Title: EXOG (Nuclease EXOG, mitochondrial) in Homo sapiens (entries 1 to 160 of 321)

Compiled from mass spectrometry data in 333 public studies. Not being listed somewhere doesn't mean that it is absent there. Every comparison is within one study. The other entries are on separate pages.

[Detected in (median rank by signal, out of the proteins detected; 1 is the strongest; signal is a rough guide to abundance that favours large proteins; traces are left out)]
- prefrontal cortex [no. 1700 of 8500 (1 study)]
- OV231 cells [no. 1700 of 7200 (1 study)]
- AMO-1 cells [no. 1400 of 5300 (1 study)]
- PEO1 cells [no. 1600 of 6300 (1 study)]
- MRC-5 cells (Homo sapiens with Simian adenovirus Y25 with Severe acute respiratory syndrome coronavirus 2) [no. 1500 of 5900 (1 study)]
- MRC-5 cells [no. 1600 of 5900 (1 study)]
- myotubes [no. 1300 of 3700 (2 studies, 1300 to 1400)]
- proximal tubular epithelial cells [no. 1800 of 6400 (1 study)]
- temporal artery [no. 1500 of 4200 (1 study)]
- heart [no. 1500 of 4200 (3 studies, 1300 to 2100)]
- left ventricle [no. 1700 of 5000 (5 studies, 1100 to 2400)]
- heart left ventricle [no. 1700 of 4300 (4 studies, 1200 to 2200)]
- iPSC-derived endothelial cells [no. 2200 of 6700 (1 study)]
- occipital artery [no. 1700 of 4200 (1 study)]
- right atrium [no. 2000 of 5200 (2 studies, 1800 to 2300)]
- medulloblastoma tumor [no. 2600 of 8300 (1 study)]
- iPSC-derived cardiomyocytes [no. 2200 of 6300 (4 studies, 1600 to 5500)]
- temporal cortex [no. 2000 of 4800 (2 studies, 1900 to 2100)]
- cultured adipocytes [no. 2200 of 6000 (1 study)]
- cerebral cortex [no. 2200 of 5500 (4 studies, 1900 to 3000)]
- iPSC-derived astrocytes [no. 2500 of 6800 (4 studies, 1600 to 3300)]
- right atrial appendage [no. 1900 of 3900 (1 study)]
- cerebellum [no. 1800 of 3500 (4 studies, 1500 to 2300)]
- iPSC-derived neurons [no. 2700 of 7500 (4 studies, 2400 to 3900)]
- endothelial colony forming cells [no. 2800 of 8300 (1 study)]
- interventricular septum [no. 2300 of 5400 (1 study)]
- glioblastoma primary cells [no. 1800 of 3200 (1 study)]
- frontal cortex [no. 1900 of 3700 (2 studies, 1600 to 2200)]
- pancreatic duct-like organoids [no. 2000 of 4200 (1 study)]
- mesangial cells [no. 2600 of 6800 (1 study)]
- left atrium [no. 2300 of 5300 (1 study)]
- mesenchymal stem cells [no. 2700 of 7200 (2 studies, 2300 to 3100)]
- choroid plexus organoids [no. 2500 of 6300 (1 study)]
- coronary artery endothelial cells [no. 1800 of 3100 (1 study)]
- glioblastoma stem cells [no. 1600 of 2500 (1 study)]
- valve interstitial cells [no. 2800 of 7600 (1 study)]
- CD34+ hematopoietic stem/progenitor cells [no. 2800 of 7000 (1 study)]
- internal thoracic artery endothelial cells [no. 1800 of 3000 (1 study)]
- MM.1S cells [no. 2500 of 5400 (2 studies, 1300 to 3700)]
- craniopharyngioma [no. 2000 of 3600 (1 study)]
- premotor cortex [no. 2100 of 3700 (1 study)]
- brain [no. 2400 of 4900 (4 studies, 1300 to 3000)]
- keratinocytes [no. 2400 of 4900 (1 study)]
- substantia nigra [no. 2500 of 5000 (2 studies, 2200 to 2700)]
- cardiac organoids [no. 2600 of 5200 (2 studies, 2300 to 2800)]
- glioma stem cells [no. 3000 of 7000 (3 studies, 2300 to 3700)]
- D283 Med cells [no. 3500 of 9600 (1 study)]
- RKO cells [no. 3000 of 7100 (4 studies, 2200 to 4300)]
- parietal cortex [no. 2200 of 3700 (1 study)]
- myocardium [no. 1900 of 2800 (1 study)]
- hippocampal graft (Homo sapiens with Mus musculus) [no. 3200 of 7600 (1 study)]
- umbilical vein endothelial cells [no. 2800 of 5600 (2 studies, 1700 to 3800)]
- kidney [no. 3000 of 6400 (1 study)]
- KM12 cells [no. 3100 of 6700 (1 study)]
- TIG-3 cells [no. 3100 of 6700 (1 study)]
- skin fibroblasts [no. 3200 of 7300 (2 studies, 3100 to 3300)]
- dentate gyrus [no. 2700 of 4900 (1 study)]
- Huh7 cells (Homo sapiens with Severe acute respiratory syndrome coronavirus 2) [no. 3400 of 7600 (1 study)]
- LGG275 astrocytoma cells [no. 2800 of 5300 (1 study)]
- high-grade glioma [no. 2600 of 4600 (1 study)]
- occipital cortex [no. 2400 of 3800 (1 study)]
- fibroblasts (Homo sapiens with Human betaherpesvirus 5) [no. 3200 of 6900 (1 study)]
- EA.hy926 cells [no. 3500 of 7900 (2 studies, 3200 to 3700)]
- granulosa cells [no. 2500 of 4000 (2 studies, 2200 to 2700)]
- PSN1 cells [no. 3700 of 8900 (1 study)]
- HFFF2 cells [no. 3200 of 6700 (1 study)]
- dermal fibroblasts [no. 3400 of 7200 (2 studies, 3300 to 3400)]
- cholangiocytes [no. 3500 of 7500 (1 study)]
- bile duct [no. 2700 of 4600 (1 study)]
- dermal microvascular endothelial cells [no. 3300 of 6500 (1 study)]
- fibroblasts [no. 3300 of 6800 (3 studies, 2400 to 3800)]
- medulloblastoma [no. 3600 of 7700 (2 studies, 2500 to 4600)]
- Huh7 cells (Homo sapiens with MERS coronavirus) [no. 3400 of 6900 (1 study)]
- N/TERT-1 keratinocytes [no. 3400 of 6900 (1 study)]
- GSC456 glioblastoma stem cells [no. 3400 of 7000 (1 study)]
- CD4+ T cells [no. 3700 of 7700 (2 studies, 2500 to 4800)]
- brain microvascular endothelial cells [no. 3000 of 5100 (4 studies, 2500 to 3700)]
- sperm [no. 3400 of 6800 (2 studies, 3000 to 3900)]
- lung endothelial cells [no. 3900 of 8500 (1 study)]
- 293T cells [no. 3700 of 7600 (1 study)]
- 293T cells (Homo sapiens with Severe acute respiratory syndrome coronavirus 2) [no. 3700 of 7600 (1 study)]
- U-87 MG cells [no. 3800 of 7900 (2 studies, 3000 to 4500)]
- Huh7 cells [no. 3700 of 7600 (7 studies, 3300 to 6100)]
- astrocytes [no. 3200 of 5600 (1 study)]
- astrocytes (Homo sapiens with Severe acute respiratory syndrome coronavirus 2) [no. 3200 of 5600 (1 study)]
- SaOS-2 cells [no. 3100 of 5400 (2 studies, 2400 to 3900)]
- aortic endothelial cells [no. 4000 of 8600 (1 study)]
- articular chondrocytes [no. 3600 of 7200 (1 study)]
- pericytes [no. 3500 of 6500 (1 study)]
- kidney endothelial cells [no. 4000 of 8500 (1 study)]
- neurons [no. 3300 of 5800 (1 study)]
- iPSC-derived neural cells [no. 3900 of 8300 (1 study)]
- hippocampus [no. 3000 of 4700 (2 studies, 2700 to 3200)]
- CA1 region of hippocampus [no. 3200 of 5300 (1 study)]
- iPSC-derived astrocytes (Homo sapiens with JC polyomavirus) [no. 3800 of 7600 (1 study)]
- astrocytes (Homo sapiens with Human immunodeficiency virus 1 with Severe acute respiratory syndrome coronavirus 2) [no. 3300 of 5600 (1 study)]
- DKFZ-BT66 cells [no. 3300 of 5700 (1 study)]
- iPSC-derived dopaminergic neurons [no. 4100 of 8800 (1 study)]
- MOLT-4 cells [no. 3100 of 5000 (1 study)]
- liver [no. 3000 of 4600 (1 study)]
- entorhinal cortex [no. 3100 of 4800 (1 study)]
- cortical organoids [no. 3500 of 6100 (1 study)]
- OCI-Ly1 cells [no. 4000 of 7900 (1 study)]
- cardiac endothelial cells [no. 4100 of 8400 (1 study)]
- liver endothelial cells [no. 4100 of 8400 (1 study)]
- mobilized peripheral blood CD34+ cells [no. 4100 of 8300 (1 study)]
- lung microvascular endothelial cells [no. 3000 of 4600 (1 study)]
- white matter [no. 3800 of 6900 (1 study)]
- cancer cell lines [no. 3900 of 7300 (1 study)]
- telencephalic organoids [no. 3500 of 5900 (1 study)]
- A549 cells (Homo sapiens with Simian adenovirus Y25 with Severe acute respiratory syndrome coronavirus 2) [no. 3600 of 6400 (1 study)]
- pericytes (Homo sapiens with Severe acute respiratory syndrome coronavirus 2) [no. 3700 of 6500 (1 study)]
- double-positive cells [no. 3500 of 5800 (1 study)]
- cancer-associated fibroblasts [no. 3700 of 6700 (2 studies, 3200 to 4300)]
- dermal lymphatic endothelial cells [no. 3100 of 4600 (1 study)]
- HT-1080 cells [no. 4300 of 8900 (1 study)]
- NB1 cells [no. 4200 of 8300 (2 studies, 2900 to 5500)]
- blood outgrowth endothelial cells [no. 4200 of 8300 (1 study)]
- hTERT RPE-1 cells [no. 4100 of 7800 (2 studies, 3300 to 4900)]
- NCI-H929 cells [no. 4300 of 8500 (1 study)]
- 1321N1 cells [no. 4800 of 11000 (1 study)]
- A375R cells [no. 3500 of 5600 (1 study)]
- LNCaP cells [no. 3700 of 6300 (5 studies, 1500 to 4000)]
- pancreatic cancer cells [no. 3600 of 5900 (2 studies, 2200 to 5000)]
- induced neurons [no. 4100 of 7600 (3 studies, 3200 to 4200)]
- pericytes (Homo sapiens with Human immunodeficiency virus 1 with Severe acute respiratory syndrome coronavirus 2) [no. 3800 of 6500 (1 study)]
- HFFF-TERT fibroblasts (Homo sapiens with human cytomegalovirus) [no. 4000 of 7300 (1 study)]
- HUVEC [no. 3800 of 6500 (3 studies, 1300 to 4300)]
- placenta barrier model [no. 4000 of 7000 (1 study)]
- brain endothelial cells [no. 4400 of 8500 (1 study)]
- pancreatic islets [no. 4000 of 6900 (1 study)]
- foreskin fibroblasts [no. 4000 of 7200 (1 study)]
- JJN-3 cells [no. 4400 of 8400 (1 study)]
- HFFF-TERT fibroblasts (Homo sapiens with Human betaherpesvirus 5) [no. 4200 of 7800 (1 study)]
- synovial fibroblasts [no. 3700 of 6000 (1 study)]
- GP2d cells [no. 3800 of 6200 (1 study)]
- SUM159PT cells [no. 4100 of 7200 (1 study)]
- HFF-1 cells [no. 4100 of 7200 (2 studies, 3700 to 4400)]
- retinal pigment epithelium [no. 4100 of 7100 (1 study)]
- A549 cells [no. 4000 of 6900 (9 studies, middle half 3800 to 4800)]
- testis [no. 3700 of 5700 (1 study)]
- glioblastoma cells [no. 4100 of 7200 (3 studies, 3100 to 4600)]
- HepG2 cells [no. 4300 of 7900 (10 studies, middle half 3800 to 4800)]
- HEK293T cells [no. 4300 of 7800 (5 studies, 4100 to 6700)]
- MD55A3 cells [no. 4300 of 7700 (1 study)]
- ARPE-19 cells [no. 4500 of 8300 (1 study)]
- SW480 cells [no. 4100 of 6800 (2 studies, 3400 to 4800)]
- NCI-H660 cells [no. 4800 of 9500 (1 study)]
- pancreatic neuroendocrine neoplasm [no. 4100 of 7000 (1 study)]
- OVCAR-3 cells [no. 4600 of 8700 (2 studies, 2500 to 6600)]
- HFFF2 cells (Homo sapiens with Human betaherpesvirus 5) [no. 4100 of 6800 (1 study)]
- OV81.2 cells [no. 4200 of 7200 (1 study)]
- adrenal gland [no. 4100 of 6900 (2 studies, 4000 to 4300)]
- HAP1 cells [no. 4200 of 7100 (6 studies, 2300 to 4400)]
- SNU-C5 cells (Homo sapiens with Escherichia coli) [no. 4800 of 9100 (1 study)]
- LS180 cells [no. 5200 of 11000 (1 study)]
- A549-hACE2 cells [no. 4100 of 6700 (1 study)]
- embryonic stem cells [no. 4900 of 9300 (2 studies, 3800 to 5900)]
- organotypic epidermis [no. 4100 of 6700 (1 study)]
- cerebral organoids [no. 4300 of 7200 (4 studies, 2400 to 5400)]